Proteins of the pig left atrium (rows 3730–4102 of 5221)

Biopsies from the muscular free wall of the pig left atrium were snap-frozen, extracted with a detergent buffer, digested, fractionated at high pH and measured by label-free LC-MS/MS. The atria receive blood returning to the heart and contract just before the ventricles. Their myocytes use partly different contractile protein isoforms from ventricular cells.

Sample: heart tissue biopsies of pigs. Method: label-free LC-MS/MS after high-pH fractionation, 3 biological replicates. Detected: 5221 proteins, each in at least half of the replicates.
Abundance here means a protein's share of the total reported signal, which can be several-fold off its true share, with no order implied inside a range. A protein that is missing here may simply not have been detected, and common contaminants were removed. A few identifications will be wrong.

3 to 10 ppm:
- ABCA8 [ENSSSCP00000022253]
- ABCC6, Uncharacterized protein [ENSSSCP00000008406]
- ABCC9, ATP-binding cassette, sub-family C (CFTR/MRP), member 9 [ENSSSCP00000000600]
- ACP2, Uncharacterized protein [ENSSSCP00000014070]
- ACSL6, acyl-CoA synthetase long-chain family member 6 [ENSSSCP00000015183]
- AFAP1L2, actin filament associated protein 1-like 2 [ENSSSCP00000011347]
- AGPAT1, Sus scrofa 1-acylglycerol-3-phosphate O-acyltransferase 1 (lysophosphatidic acid acyltransferase, alpha) (AGPAT1), mRNA. [ENSSSCP00000001541]
- ANTXR2, anthrax toxin receptor 2 [ENSSSCP00000009870]
- AP2S1, adaptor-related protein complex 2, sigma 1 subunit [ENSSSCP00000003362]
- ARAP1, ArfGAP with RhoGAP domain, ankyrin repeat and PH domain 1 [ENSSSCP00000015735]
- ARF5, Sus scrofa ADP-ribosylation factor 5 (ARF5), mRNA. [ENSSSCP00000017578]
- ARFGEF1, ADP-ribosylation factor guanine nucleotide-exchange factor 1 (brefeldin A-inhibited) [ENSSSCP00000030911]
- ARHGAP31, Uncharacterized protein [ENSSSCP00000023886]
- ARL8B, ADP-ribosylation factor-like 8B [ENSSSCP00000012295]
- ARMC6, armadillo repeat containing 6 [ENSSSCP00000014807]
- ARRB2, arrestin, beta 2 [ENSSSCP00000018982]
- ASB11, ankyrin repeat and SOCS box containing 11, E3 ubiquitin protein ligase [ENSSSCP00000012916]
- ASNS, Sus scrofa asparagine synthetase (glutamine-hydrolyzing) (ASNS), mRNA. [ENSSSCP00000016267]
- ATG16L1, autophagy related 16-like 1 (S. cerevisiae) [ENSSSCP00000017269]
- ATG5, autophagy related 5 [ENSSSCP00000004717]
- ATP1B4, Protein ATP1B4 [Q9BDK6]
- ATP6AP2, Uncharacterized protein [ENSSSCP00000029558]
- ATXN3, Sus scrofa ataxin 3 (ATXN3), mRNA. [ENSSSCP00000002647]
- AUP1, ancient ubiquitous protein 1 [ENSSSCP00000008826]
- AVEN, apoptosis, caspase activation inhibitor [ENSSSCP00000028068]
- BABAM2, brain and reproductive organ-expressed (TNFRSF1A modulator) [ENSSSCP00000024230]
- BAK1, BCL2-antagonist/killer 1 [ENSSSCP00000001645]
- BID, BH3-interacting domain death agonist [Q4JHS0]
- BLOC1S1, Uncharacterized protein [ENSSSCP00000000375]
- BRIX1, BRX1, biogenesis of ribosomes, homolog (S. cerevisiae) [ENSSSCP00000017826]
- BSDC1, BSD domain containing 1 [ENSSSCP00000020098]
- BTD, Uncharacterized protein [ENSSSCP00000011943]
- C19orf25, chromosome 19 open reading frame 25 [ENSSSCP00000027259]
- C19orf53, chromosome 19 open reading frame 53 [ENSSSCP00000014626]
- C2orf76, chromosome 2 open reading frame 76 [ENSSSCP00000016658]
- CACNA1C, Uncharacterized protein [ENSSSCP00000025163]
- CAMKK1, calcium/calmodulin-dependent protein kinase kinase 1, alpha [ENSSSCP00000018932]
- CASP6, caspase 6, apoptosis-related cysteine peptidase [ENSSSCP00000009746]
- CCAR1, cell division cycle and apoptosis regulator 1 [ENSSSCP00000010920]
- CCDC127, Coiled-coil domain-containing protein 127 [ENSSSCP00000023824]
- CCPG1, cell cycle progression 1 [ENSSSCP00000004967]
- CD45, Uncharacterized protein [ENSSSCP00000011627]
- CD5L, CD5 molecule-like [ENSSSCP00000006879]
- CDC42EP4, CDC42 effector protein (Rho GTPase binding) 4 [ENSSSCP00000018272]
- CDC73, Uncharacterized protein [ENSSSCP00000011514]
- CDK9, Sus scrofa cyclin-dependent kinase 9 (CDK9), mRNA. [ENSSSCP00000006022]
- CHERP, calcium homeostasis endoplasmic reticulum protein [ENSSSCP00000014734]
- CHL1, cell adhesion molecule L1-like [ENSSSCP00000012283]
- CHMP6, charged multivesicular body protein 6 [ENSSSCP00000018158]
- CKS1B, flavin adenine dinucleotide synthetase 1 [ENSSSCP00000006967]
- CNOT4, CCR4-NOT transcription complex, subunit 4 [ENSSSCP00000021626]
- CNTFR, ciliary neurotrophic factor receptor [ENSSSCP00000011703]
- COL4A2, collagen, type IV, alpha 2 [ENSSSCP00000010191]
- COMMD4, COMM domain containing 4 [ENSSSCP00000002059]
- CPN2, carboxypeptidase N, polypeptide 2 [ENSSSCP00000022729]
- CRYZL1, Sus scrofa crystallin, zeta (quinone reductase)-like 1 (CRYZL1), mRNA. [ENSSSCP00000026278]
- CSNK1E, casein kinase 1, epsilon [ENSSSCP00000000111]
- CTSS, cathepsin S [ENSSSCP00000007089]
- CUL4B, Uncharacterized protein [ENSSSCP00000013401]
- CWC27, CWC27 spliceosome-associated protein homolog (S. cerevisiae) [ENSSSCP00000017950]
- CXorf38, chromosome X open reading frame 38 [ENSSSCP00000013035]
- DCAF1, Vpr (HIV-1) binding protein [ENSSSCP00000012171]
- DCP1A, decapping mRNA 1A [ENSSSCP00000023625]
- DDHD2, DDHD domain containing 2 [ENSSSCP00000016764]
- DDX20, DEAD (Asp-Glu-Ala-Asp) box polypeptide 20 [ENSSSCP00000007235]
- DDX60, DEAD (Asp-Glu-Ala-Asp) box polypeptide 60 [ENSSSCP00000010380]
- DENND4C, DENN/MADD domain containing 4C [ENSSSCP00000005559]
- DHX36, Uncharacterized protein [ENSSSCP00000021911]
- DIP2C, Uncharacterized protein [ENSSSCP00000011911]
- DNAJC2 [ENSSSCP00000016353]
- DNM1, dynamin 1 [ENSSSCP00000006044]
- DOCK7, dedicator of cytokinesis 7 [ENSSSCP00000004130]
- DPCD, deleted in primary ciliary dyskinesia homolog (mouse) [ENSSSCP00000011255]
- DPH5, diphthamide biosynthesis 5 [ENSSSCP00000007313]
- DPT, Dermatopontin [ENSSSCP00000006714]
- EARS2, glutamyl-tRNA synthetase 2, mitochondrial [ENSSSCP00000011510]
- ECE1, endothelin converting enzyme 1 [ENSSSCP00000003813]
- EDC3, enhancer of mRNA decapping 3 [ENSSSCP00000002082]
- EFL1, Uncharacterized protein [ENSSSCP00000001959]
- EGFLAM, EGF-like, fibronectin type III and laminin G domains [ENSSSCP00000022455]
- EHBP1L1, Uncharacterized protein [ENSSSCP00000013812]
- EIF2B4, eukaryotic translation initiation factor 2B, subunit 4 delta, 67kDa [ENSSSCP00000026052]
- EIF2D, eukaryotic translation initiation factor 2D [ENSSSCP00000016590]
- ENSSSCG00000000254, tensin like C1 domain containing phosphatase (tensin 2) [ENSSSCP00000000269]
- ENSSSCG00000003528, Uncharacterized protein [ENSSSCP00000003829]
- ENSSSCG00000004386, Uncharacterized protein [ENSSSCP00000004734]
- ENSSSCG00000004583, general transcription factor IIA, 2, 12kDa [ENSSSCP00000004938]
- ENSSSCG00000005776, Uncharacterized protein [ENSSSCP00000006190]
- ENSSSCG00000006092, chromosome 8 open reading frame 37 [ENSSSCP00000006503]
- ENSSSCG00000006227, gamma-glutamyl hydrolase (conjugase, folylpolygammaglutamyl hydrolase) [ENSSSCP00000006638]
- ENSSSCG00000006993, Uncharacterized protein [ENSSSCP00000007451]
- ENSSSCG00000007251, COMM domain containing 7 [ENSSSCP00000007721]
- ENSSSCG00000007322, NDRG family member 3 [ENSSSCP00000007798]
- ENSSSCG00000007330, Uncharacterized protein [ENSSSCP00000007807]
- ENSSSCG00000007347, Uncharacterized protein [ENSSSCP00000007825]
- ENSSSCG00000007735, RAB guanine nucleotide exchange factor (GEF) 1 [ENSSSCP00000008261]
- ENSSSCG00000007980, Uncharacterized protein [ENSSSCP00000008519]
- ENSSSCG00000008205, Uncharacterized protein [ENSSSCP00000008760]
- ENSSSCG00000008231, Uncharacterized protein [ENSSSCP00000008788]
- ENSSSCG00000008774, TBC1 (tre-2/USP6, BUB2, cdc16) domain family, member 1 [ENSSSCP00000009352]
- ENSSSCG00000009934, potassium channel tetramerization domain containing 10 [ENSSSCP00000010601]
- ENSSSCG00000010104, Uncharacterized protein [ENSSSCP00000010777]
- ENSSSCG00000010192, RAB4A, member RAS oncogene family [ENSSSCP00000010869]
- ENSSSCG00000010705, glia maturation factor, gamma [ENSSSCP00000011409]
- ENSSSCG00000010793, dynactin 5 (p25) [ENSSSCP00000011506]
- ENSSSCG00000011115 [ENSSSCP00000011854]
- ENSSSCG00000013780, trans-2,3-enoyl-CoA reductase [ENSSSCP00000014652]
- ENSSSCG00000013783, Uncharacterized protein [ENSSSCP00000014655]
- ENSSSCG00000015104, trafficking protein particle complex 4 [ENSSSCP00000016027]
- ENSSSCG00000015351, transmembrane protein 106B [ENSSSCP00000016279]
- ENSSSCG00000015899, Uncharacterized protein [ENSSSCP00000016849]
- ENSSSCG00000015902 [ENSSSCP00000016852]
- ENSSSCG00000015934, peptidylprolyl isomerase G (cyclophilin G) [ENSSSCP00000016886]
- ENSSSCG00000016783, OTU deubiquitinase with linear linkage specificity [ENSSSCP00000017778]
- ENSSSCG00000017336, hexamethylene bis-acetamide inducible 1 [ENSSSCP00000018368]
- ENSSSCG00000017928, Uncharacterized protein [ENSSSCP00000018993]
- ENSSSCG00000018038, tetratricopeptide repeat domain 19 [ENSSSCP00000019113]
- ENSSSCG00000020903, nudix (nucleoside diphosphate linked moiety X)-type motif 4 [ENSSSCP00000020774]
- ENSSSCG00000020907, Uncharacterized protein [ENSSSCP00000028209]
- ENSSSCG00000020919, myeloid leukemia factor 1 [ENSSSCP00000026106]
- ENSSSCG00000020935, protein tyrosine phosphatase-like (proline instead of catalytic arginine), member b [ENSSSCP00000022237]
- ENSSSCG00000021201, Uncharacterized protein [ENSSSCP00000027776]
- ENSSSCG00000021236 [ENSSSCP00000024680]
- ENSSSCG00000021431, transmembrane protein 223 [ENSSSCP00000019545]
- ENSSSCG00000021603, Uncharacterized protein [ENSSSCP00000022638]
- ENSSSCG00000021710, phosphomannomutase 2 [ENSSSCP00000021910]
- ENSSSCG00000021725 [ENSSSCP00000023571]
- ENSSSCG00000022088, Uncharacterized protein [ENSSSCP00000027055]
- ENSSSCG00000022262 [ENSSSCP00000025735]
- ENSSSCG00000022345, Uncharacterized protein [ENSSSCP00000021500]
- ENSSSCG00000022487, Uncharacterized protein [ENSSSCP00000021895]
- ENSSSCG00000023278, Uncharacterized protein [ENSSSCP00000022245]
- ENSSSCG00000023835, Uncharacterized protein [ENSSSCP00000024619]
- ENSSSCG00000023886, replication protein A3, 14kDa [ENSSSCP00000022985]
- ENSSSCG00000024493, hydroxysteroid (17-beta) dehydrogenase 11 [ENSSSCP00000019302]
- ENSSSCG00000024572 [ENSSSCP00000025454]
- ENSSSCG00000024950, Uncharacterized protein [ENSSSCP00000020135]
- ENSSSCG00000025044, Uncharacterized protein [ENSSSCP00000027407]
- ENSSSCG00000025390, Uncharacterized protein [ENSSSCP00000025704]
- ENSSSCG00000025626, Uncharacterized protein [ENSSSCP00000021724]
- ENSSSCG00000026810 [ENSSSCP00000021051]
- ENSSSCG00000026881, Uncharacterized protein [ENSSSCP00000023368]
- ENSSSCG00000027264, Uncharacterized protein [ENSSSCP00000028096]
- ENSSSCG00000027524, Uncharacterized protein [ENSSSCP00000026744]
- ENSSSCG00000027723, Uncharacterized protein [ENSSSCP00000019173]
- ENSSSCG00000027764, Uncharacterized protein [ENSSSCP00000021995]
- ENSSSCG00000027815, Uncharacterized protein [ENSSSCP00000022461]
- ENSSSCG00000027995, Uncharacterized protein [ENSSSCP00000019798]
- ENSSSCG00000028074, pumilio RNA-binding family member 1 [ENSSSCP00000022588]
- ENSSSCG00000028150, LSM12 homolog (S. cerevisiae) [ENSSSCP00000026643]
- ENSSSCG00000028453, Uncharacterized protein [ENSSSCP00000006297]
- ENSSSCG00000028904 [ENSSSCP00000027253]
- ENSSSCG00000029051 [ENSSSCP00000024043]
- ENSSSCG00000029066, Uncharacterized protein [ENSSSCP00000025683]
- ENSSSCG00000029088, Mitochondrial GTPase 1 [ENSSSCP00000026561]
- ENSSSCG00000029132, Uncharacterized protein [ENSSSCP00000021909]
- ENSSSCG00000029346, Uncharacterized protein [ENSSSCP00000024022]
- ENSSSCG00000029638, Sulfurtransferase [ENSSSCP00000022981]
- ENSSSCG00000029921 [ENSSSCP00000022769]
- ENSSSCG00000030205, Uncharacterized protein [ENSSSCP00000019296]
- ENSSSCG00000030399, Uncharacterized protein [ENSSSCP00000026642]
- ENSSSCG00000030478, mitochondrial ribosomal protein L42 [ENSSSCP00000027922]
- ENSSSCG00000030635, Uncharacterized protein [ENSSSCP00000027910]
- ENSSSCP00000011544, mitochondrial amidoxime reducing component 1
- EOGT, EGF domain-specific O-linked N-acetylglucosamine (GlcNAc) transferase [ENSSSCP00000012260]
- EPM2AIP1, EPM2A (laforin) interacting protein 1 [ENSSSCP00000023907]
- EXOSC1, exosome component 1 [ENSSSCP00000011207]
- FADS3, Sus scrofa fatty acid desaturase 3 (FADS3), mRNA. [ENSSSCP00000013904]
- FAM49A, family with sequence similarity 49, member A [ENSSSCP00000009186]
- FBXL4, Sus scrofa F-box and leucine-rich repeat protein 4 (FBXL4), mRNA. [ENSSSCP00000004691]
- FBXO18, F-box protein, helicase, 18 [ENSSSCP00000020381]
- FCER1G, Sus scrofa Fc fragment of IgE, high affinity I, receptor for [ENSSSCP00000006776]
- FMNL1, formin-like 1 [ENSSSCP00000023425]
- FNBP1, formin binding protein 1 [ENSSSCP00000006095]
- FRZB, frizzled-related protein [ENSSSCP00000016972]
- GALNT7, polypeptide N-acetylgalactosaminyltransferase 7 [ENSSSCP00000010365]
- GCOM1, polymerase (RNA) II (DNA directed) polypeptide M [ENSSSCP00000020059]
- GIGYF2 [ENSSSCP00000017259]
- GLTP, glycolipid transfer protein [ENSSSCP00000010597]
- GOLM1, Uncharacterized protein [ENSSSCP00000011683]
- GP91-PHOX, cytochrome b-245, beta polypeptide [ENSSSCP00000029153]
- GPRC5B, G protein-coupled receptor, class C, group 5, member B [ENSSSCP00000008395]
- GTF2F1, general transcription factor IIF, polypeptide 1, 74kDa [ENSSSCP00000014385]
- GUF1, GUF1 GTPase homolog (S. cerevisiae) [ENSSSCP00000009388]
- HABP4, hyaluronan binding protein 4 [ENSSSCP00000011659]
- HACD3, protein tyrosine phosphatase-like A domain containing 1 [ENSSSCP00000005311]
- HACL1, Uncharacterized protein [ENSSSCP00000011942]
- HAPLN1, hyaluronan and proteoglycan link protein 1 [ENSSSCP00000015032]
- HARS2, histidyl-tRNA synthetase 2, mitochondrial [ENSSSCP00000015293]
- HDAC4, histone deacetylase 4 [ENSSSCP00000025173]
- HIGD2A, Sus scrofa HIG1 hypoxia inducible domain family, member 2A (HIGD2A), mRNA. [ENSSSCP00000027136]
- HMGCS1, 3-hydroxy-3-methylglutaryl-CoA synthase 1 (soluble) [ENSSSCP00000017880]
- HOMER2, homer homolog 2 (Drosophila) [ENSSSCP00000001971]
- IPO4, importin 4 [ENSSSCP00000002186]
- ITGB4, integrin, beta 4 [ENSSSCP00000018227]
- JCAD [ENSSSCP00000019738]
- KANK1, Uncharacterized protein [ENSSSCP00000005627]
- KCNJ8, potassium inwardly-rectifying channel, subfamily J, member 8 [ENSSSCP00000000602]
- KDM3B, lysine (K)-specific demethylase 3B [ENSSSCP00000015245]
- KIAA1324L, KIAA1324-like [ENSSSCP00000016321]
- KLHL30, kelch-like family member 30 [ENSSSCP00000020333]
- LAD1, ladinin 1 [ENSSSCP00000023277]
- LAMTOR4, late endosomal/lysosomal adaptor, MAPK and MTOR activator 4 [ENSSSCP00000008167]
- LGALS9, Sus scrofa lectin, galactoside-binding, soluble, 9 (LGALS9), mRNA. [ENSSSCP00000018810]
- LIG3 [ENSSSCP00000025490]
- LMAN2L, Sus scrofa lectin, mannose-binding 2-like (LMAN2L), mRNA. [ENSSSCP00000024192]
- LOC396626, mitochondrial ribosomal protein L32 [ENSSSCP00000027369]
- LPIN1, Sus scrofa lipin 1 (LPIN1), mRNA. [ENSSSCP00000024789]
- LTBP1, latent transforming growth factor beta binding protein 1 [ENSSSCP00000009075]
- LYAR, Ly1 antibody reactive [ENSSSCP00000009304]
- MAGI1, membrane associated guanylate kinase, WW and PDZ domain containing 1 [ENSSSCP00000012252]
- MAGT1, magnesium transporter 1 [ENSSSCP00000013232]
- MAPT, microtubule-associated protein tau [ENSSSCP00000018344]
- MAST4, Uncharacterized protein [ENSSSCP00000020962]
- MAZ, MYC-associated zinc finger protein (purine-binding transcription factor) [ENSSSCP00000026774]
- MBOAT2, membrane bound O-acyltransferase domain containing 2 [ENSSSCP00000019391]
- MCUR1, mitochondrial calcium uniporter regulator 1 [ENSSSCP00000001128]
- MED1, mediator complex subunit 1 [ENSSSCP00000018552]
- MEF2D, Uncharacterized protein [ENSSSCP00000006908]
- MICAL3, microtubule associated monooxygenase, calponin and LIM domain containing 3 [ENSSSCP00000000818]
- MMGT1, membrane magnesium transporter 1 [ENSSSCP00000019475]
- MPDZ, multiple PDZ domain protein [ENSSSCP00000005581]
- MPZL1, myelin protein zero-like 1 [ENSSSCP00000006723]
- MRPL35, mitochondrial ribosomal protein L35 [ENSSSCP00000023814]
- MRPL55, Uncharacterized protein [ENSSSCP00000020702]
- MSH2, Sus scrofa mutS homolog 2, colon cancer, nonpolyposis type 1 (E. coli) (MSH2), mRNA. [ENSSSCP00000008995]
- MSH6, Uncharacterized protein [ENSSSCP00000023698]
- MSI1, musashi RNA-binding protein 1 [ENSSSCP00000025987]
- MTERFD3, mitochondrial transcription termination factor 2 [ENSSSCP00000000172]
- MTMR7, myotubularin related protein 7 [ENSSSCP00000007443]
- MYO1B [ENSSSCP00000017014]
- NAP1L5, nucleosome assembly protein 1-like 5 [ENSSSCP00000009817]
- NBEA, Uncharacterized protein [ENSSSCP00000009980]
- NCOA5, nuclear receptor coactivator 5 [ENSSSCP00000007926]
- NDUFAF2, NADH dehydrogenase (ubiquinone) complex I, assembly factor 2 [ENSSSCP00000020491]
- NEDD4L, neural precursor cell expressed, developmentally down-regulated 4-like, E3 ubiquitin protein ligase [ENSSSCP00000005294]
- NELFA, negative elongation factor complex member A [ENSSSCP00000009254]
- NELFCD, Sus scrofa TH1-like (Drosophila) (TH1L), mRNA. [ENSSSCP00000008029]
- NOLC1, nucleolar and coiled-body phosphoprotein 1 [ENSSSCP00000011267]
- NPC2, NPC intracellular cholesterol transporter 2 [O97763]
- NPG3, Protegrin-3 [ENSSSCP00000021393]
- NRM, Sus scrofa nurim (nuclear envelope membrane protein) (NRM), mRNA. [ENSSSCP00000027557]
- NUDT12, nudix (nucleoside diphosphate linked moiety X)-type motif 12 [ENSSSCP00000015090]
- NUMB, Uncharacterized protein [ENSSSCP00000021728]
- NUP107, Uncharacterized protein [ENSSSCP00000000516]
- OSBPL1A, oxysterol binding protein-like 1A [ENSSSCP00000004019]
- OVCA2, Uncharacterized protein [ENSSSCP00000023587]
- PAF1, Uncharacterized protein [ENSSSCP00000030019]
- PARP3, poly (ADP-ribose) polymerase family, member 3 [ENSSSCP00000024112]
- PATL1, protein associated with topoisomerase II homolog 1 (yeast) [ENSSSCP00000025818]
- PDE2A, Uncharacterized protein [ENSSSCP00000025730]
- PET100, PET100 homolog (S. cerevisiae) [ENSSSCP00000014432]
- PGLYRP1, peptidoglycan recognition protein 1 [ENSSSCP00000003355]
- PGM2L1, phosphoglucomutase 2-like 1 [ENSSSCP00000015757]
- PICK1, protein interacting with PRKCA 1 [ENSSSCP00000000118]
- PIGN, phosphatidylinositol glycan anchor biosynthesis, class N [ENSSSCP00000005272]
- PIGT, Uncharacterized protein [ENSSSCP00000007881]
- PIH1D1, PIH1 domain containing 1 [ENSSSCP00000003436]
- PLEKHA6, pleckstrin homology domain containing, family A member 6 [ENSSSCP00000016206]
- PLOD2, procollagen-lysine, 2-oxoglutarate 5-dioxygenase 2 [ENSSSCP00000012459]
- PNPLA2, Sus scrofa patatin-like phospholipase domain containing 2 (PNPLA2), mRNA. [ENSSSCP00000013651]
- PPFIA3, protein tyrosine phosphatase, receptor type, f polypeptide (PTPRF), interacting protein (liprin), alpha 3 [ENSSSCP00000021530]
- PPIP5K1, diphosphoinositol pentakisphosphate kinase 1 [ENSSSCP00000005069]
- PPP1R14A, Sus scrofa protein phosphatase 1, regulatory (inhibitor) subunit 14A (PPP1R14A), mRNA. [ENSSSCP00000021211]
- PPP1R3D, protein phosphatase 1, regulatory subunit 3D [ENSSSCP00000008042]
- PPP1R3G, protein phosphatase 1, regulatory subunit 3G [ENSSSCP00000001065]
- PPP2R5E, Uncharacterized protein [ENSSSCP00000023113]
- PPP6R1, protein phosphatase 6, regulatory subunit 1 [ENSSSCP00000003580]
- PRKCD, protein kinase C, delta [ENSSSCP00000026618]
- PRNP, Sus scrofa prion protein (PRNP), mRNA. [ENSSSCP00000007501]
- PSMG3, proteasome (prosome, macropain) assembly chaperone 3 [ENSSSCP00000008069]
- PTK7, protein tyrosine kinase 7 [ENSSSCP00000001804]
- PTPRK, protein tyrosine phosphatase, receptor type, K [ENSSSCP00000004543]
- QRICH1, glutamine-rich 1 [ENSSSCP00000012126]
- RAB24, RAB24, member RAS oncogene family [ENSSSCP00000014932]
- RAB8B, RAB8B, member RAS oncogene family [ENSSSCP00000021149]
- RABGAP1 [ENSSSCP00000026557]
- RASA3, RAS p21 protein activator 3 [ENSSSCP00000010216]
- RASGRP2, RAS guanyl releasing protein 2 (calcium and DAG-regulated) [ENSSSCP00000013850]
- RBBP5, retinoblastoma binding protein 5 [ENSSSCP00000016213]
- RBM27, Uncharacterized protein [ENSSSCP00000015331]
- RBM38, Sus scrofa RNA binding motif protein 38 (RBM38), mRNA. [ENSSSCP00000007997]
- RENBP, renin binding protein [ENSSSCP00000013601]
- RER1, Uncharacterized protein [ENSSSCP00000024240]
- RETN, Sus scrofa resistin (RETN), mRNA. [ENSSSCP00000014426]
- RIPK1, receptor (TNFRSF)-interacting serine-threonine kinase 1 [ENSSSCP00000001079]
- RIPOR1, family with sequence similarity 65, member A [ENSSSCP00000002993]
- RIT1, Sus scrofa Ras-like without CAAX 1 (RIT1), mRNA. [ENSSSCP00000021469]
- RMDN3, regulator of microtubule dynamics 3 [ENSSSCP00000005137]
- RNF214, ring finger protein 214 [ENSSSCP00000016001]
- RPS6KB2, ribosomal protein S6 kinase, 70kDa, polypeptide 2 [ENSSSCP00000013727]
- SAMD4A, sterile alpha motif domain containing 4A [ENSSSCP00000026344]
- SCAMP2, secretory carrier membrane protein 2 [ENSSSCP00000002068]
- SCHIP1, IQCJ-SCHIP1 readthrough [ENSSSCP00000012499]
- SEC11A, SEC11 homolog A (S. cerevisiae) [ENSSSCP00000022678]
- SELRC1, cytochrome c oxidase assembly factor 7 (putative) [ENSSSCP00000026888]
- SEPSECS, Uncharacterized protein [ENSSSCP00000020735]
- SEPW1, selenoprotein W, 1 [ENSSSCP00000026215]
- SETD9, SET domain containing 9 [ENSSSCP00000017928]
- SF3B6, splicing factor 3b, subunit 6, 14kDa [ENSSSCP00000009157]
- SFXN1, Sideroflexin-1 [A5A761]
- SH3D19, SH3 domain containing 19 [ENSSSCP00000025759]
- SHC1, SHC (Src homology 2 domain containing) transforming protein 1 [ENSSSCP00000028571]
- SHOC2, soc-2 suppressor of clear homolog (C. elegans) [ENSSSCP00000011322]
- SLC22A3, solute carrier family 22 (organic cation transporter), member 3 [ENSSSCP00000004365]
- SLC2A3, Uncharacterized protein [ENSSSCP00000023008]
- SLC4A3, solute carrier family 4 (anion exchanger), member 3 [ENSSSCP00000024147]
- SLC9A1, Sus scrofa solute carrier family 9 (sodium/hydrogen exchanger), member 1 (SLC9A1), mRNA. [ENSSSCP00000003872]
- SLMAP, sarcolemma associated protein [ENSSSCP00000012221]
- SMARCB1, SWI/SNF related, matrix associated, actin dependent regulator of chromatin, subfamily b, member 1 [ENSSSCP00000010743]
- SMARCD2, SWI/SNF related, matrix associated, actin dependent regulator of chromatin, subfamily d, member 2 [ENSSSCP00000018316]
- SNAPIN, SNAP-associated protein [ENSSSCP00000020567]
- SNX17, sorting nexin 17 [ENSSSCP00000019241]
- SORBS3, Uncharacterized protein [ENSSSCP00000010276]
- SPATA5, spermatogenesis associated 5 [ENSSSCP00000009693]
- SSH3, slingshot protein phosphatase 3 [ENSSSCP00000025655]
- STK3, serine/threonine kinase 3 [ENSSSCP00000006486]
- STK38, serine/threonine kinase 38 [ENSSSCP00000001698]
- STRBP, spermatid perinuclear RNA binding protein [ENSSSCP00000005976]
- STX16, Sus scrofa syntaxin 16 (STX16), mRNA. [ENSSSCP00000008015]
- SUSD2, sushi domain containing 2 [ENSSSCP00000022178]
- SYNJ1, synaptojanin 1 [ENSSSCP00000012817]
- TAOK1, Uncharacterized protein [ENSSSCP00000018848]
- TBC1D4 [ENSSSCP00000010106]
- TBX5 [ENSSSCP00000010532]
- TCAF1, family with sequence similarity 115, member A [ENSSSCP00000017435]
- TDRKH, tudor and KH domain containing [ENSSSCP00000025865]
- TEFM, transcription elongation factor, mitochondrial [ENSSSCP00000018795]
- TERF2, telomeric repeat binding factor 2 [ENSSSCP00000002980]
- THOC2, THO complex 2 [ENSSSCP00000013439]
- THOC6, THO complex 6 homolog (Drosophila) [ENSSSCP00000020539]
- THSD7A, thrombospondin, type I, domain containing 7A [ENSSSCP00000020623]
- THUMPD2, THUMP domain containing 2 [ENSSSCP00000009038]
- TIMM22, translocase of inner mitochondrial membrane 22 homolog (yeast) [ENSSSCP00000018862]
- TIMP-3, TIMP metallopeptidase inhibitor 3 [ENSSSCP00000000161]
- TJP2, tight junction protein 2 [ENSSSCP00000005639]
- TM9SF4, transmembrane 9 superfamily protein member 4 [ENSSSCP00000007715]
- TMEM120A, transmembrane protein 120A [ENSSSCP00000022470]
- TMEM41B, Uncharacterized protein [ENSSSCP00000015509]
- TMEM66, store-operated calcium entry-associated regulatory factor [ENSSSCP00000016795]
- TMEM85, ER membrane protein complex subunit 4 [ENSSSCP00000023707]
- TMTC3, transmembrane and tetratricopeptide repeat containing 3 [ENSSSCP00000000990]
- TOMM40L, translocase of outer mitochondrial membrane 40 homolog (yeast)-like [ENSSSCP00000006774]
- TPRG1L, tumor protein p63 regulated 1-like [ENSSSCP00000003642]
- TRAPPC12, trafficking protein particle complex 12 [ENSSSCP00000019892]
- TRAPPC13, trafficking protein particle complex 13 [ENSSSCP00000017957]
- TRIM2, Uncharacterized protein [ENSSSCP00000020454]
- TRIM65, tripartite motif containing 65 [ENSSSCP00000018218]
- TRMT1, Sus scrofa TRM1 tRNA methyltransferase 1 homolog (S. cerevisiae) (TRMT1), mRNA. [ENSSSCP00000014613]
- TTC37, Uncharacterized protein [ENSSSCP00000015064]
- TXNIP, Sus scrofa thioredoxin interacting protein (TXNIP), mRNA. [ENSSSCP00000007124]
- UBAP2, ubiquitin associated protein 2 [ENSSSCP00000011718]
- UBE2D1, ubiquitin-conjugating enzyme E2D 4 (putative) [ENSSSCP00000017712]
- UBE3C, Uncharacterized protein [ENSSSCP00000025762]
- UBL7 [ENSSSCP00000002086]
- UBR2 [ENSSSCP00000001779]
- UCK1, uridine-cytidine kinase 1 [ENSSSCP00000006125]
- UNC119B, unc-119 homolog B (C. elegans) [ENSSSCP00000020152]
- URM1, ubiquitin related modifier 1 [ENSSSCP00000006052]
- UROS, uroporphyrinogen III synthase [ENSSSCP00000027337]
- VAC14, Uncharacterized protein [ENSSSCP00000002945]
- VASN, vasorin [ENSSSCP00000026980]
- VAV1, vav 1 guanine nucleotide exchange factor [ENSSSCP00000014402]
- VIPAS39, VPS33B interacting protein, apical-basolateral polarity regulator, spe-39 homolog [ENSSSCP00000002605]
- VPS18, vacuolar protein sorting 18 homolog (S. cerevisiae) [ENSSSCP00000005129]
- WBP2, WW domain binding protein 2 [ENSSSCP00000021599]
- WDFY1, WD repeat and FYVE domain containing 1 [ENSSSCP00000021461]
- WDR48, WD repeat domain 48 [ENSSSCP00000012007]
- WIPI2, Sus scrofa WD repeat domain, phosphoinositide interacting 2 (WIPI2), mRNA. [ENSSSCP00000008100]
- WTAP, Wilms tumor 1 associated protein [ENSSSCP00000004376]
- ZC3H14, zinc finger CCCH-type containing 14 [ENSSSCP00000002626]
- ZDHHC5, zinc finger, DHHC-type containing 5 [ENSSSCP00000014008]
- ZNF512, zinc finger protein 512 [ENSSSCP00000009110]